# PEX11A (Peroxisomal membrane protein 11A) in Homo sapiens

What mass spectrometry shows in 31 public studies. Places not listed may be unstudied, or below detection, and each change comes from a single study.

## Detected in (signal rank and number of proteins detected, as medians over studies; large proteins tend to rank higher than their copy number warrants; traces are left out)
  mammary xenograft tumor (Homo sapiens with Mus musculus): no. 1400 of 8300 (1 study)
  NUGC-4 cells: no. 1000 of 2300 (1 study)
  jejunal enterocytes: no. 2300 of 6200 (1 study)
  hepatocytes: no. 2000 of 4300 (6 studies, 1700 to 2400)
  hepatocyte spheroids: no. 2000 of 3700 (1 study)
  SK-BR-3 cells: no. 3100 of 5600 (1 study)
  liver: no. 3100 of 5200 (8 studies, middle half 2900 to 3600)
  BT-20 cells: no. 4500 of 8100 (1 study)
  intestinal epithelial cell monolayers: no. 3700 of 5500 (1 study)
  intestinal organoid monolayers (Homo sapiens with microbial community): no. 4100 of 6300 (1 study)
  jejunal mucosa: no. 4300 of 6400 (1 study)
  pericytes: no. 4500 of 6500 (1 study)
  pericytes (Homo sapiens with Human immunodeficiency virus 1 with Severe acute respiratory syndrome coronavirus 2): no. 4500 of 6500 (1 study)
  LNCaP cells: no. 5300 of 8800 (1 study)
  MCF7 cells: no. 5300 of 8600 (1 study)

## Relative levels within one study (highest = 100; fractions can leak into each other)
  SK-BR-3 cells 100, HCC70 cells 66, MCF7 cells 54, HCC1954 cells 39, down to BT-549 cells 20
  HCC1419 cells 100, MCF7 cells 93, BT-20 cells 65, T47D cells 65, down to CAL-51 cells 39
  hepatocytes 100

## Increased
  ITM2B knockdown vs control — migrasomes purified from human 786-O renal carcinoma cells — 1.6-fold (n=3)
  chronic heat stress 39 °C for 4 days vs 37 °C, wild type — human HEK293T cells — 1.6-fold (n=3)
  chronic heat stress 39 °C for 1 day vs 37 °C, Hsp90β knockout — human HEK293T cells — 3.4-fold (n=3)
  day 13 of differentiation vs day 0 iPSCs — human Ff-I01 iPSCs differentiated into hepatocyte-like cells in 2D culture — 19-fold (n=3)
  day 17 of differentiation vs day 0 iPSCs — human Ff-I01 iPSCs differentiated into hepatocyte-like cells in 2D culture — 9.2-fold (n=2)
  day 21 of differentiation vs day 0 iPSCs — human Ff-I01 iPSCs differentiated into hepatocyte-like cells in 2D culture — 11-fold (n=3)
  compound T (48 h) vs DMSO — human LNCaP cells — 1.9-fold (n=3)
  rosiglitazone vs DMSO (8 days) — in vitro differentiated human SGBS adipocytes — 2-fold (n=3)
  10 µM TBBPS vs DMSO (8 days) — in vitro differentiated human SGBS adipocytes — 1.7-fold (n=4)
  10 µM TCBPS vs DMSO (8 days) — in vitro differentiated human SGBS adipocytes — 1.8-fold (n=4)

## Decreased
  BI03058451 (1 µM, 24 h) vs DMSO — human HEK293 cells — 1.4-fold (n=3)
  CC-885 (1 µM, 24 h) vs DMSO — human HEK293 cells — 1.4-fold (n=3)
  25 µM mitragynine (24 h) vs DMSO vehicle — human HT-29 colorectal adenocarcinoma cells — quantified only in vehicle control (n=5)
  50 µM mitragynine (24 h) vs DMSO vehicle — human HT-29 colorectal adenocarcinoma cells — 2.8-fold (n=5)

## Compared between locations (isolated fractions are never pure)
  hepatic stellate cells vs hepatocytes — Homo sapiens — quantified only in Hepatocytes (n=3)
  liver sinusoidal endothelial cells vs hepatocytes — Homo sapiens — quantified only in Hepatocytes (n=3)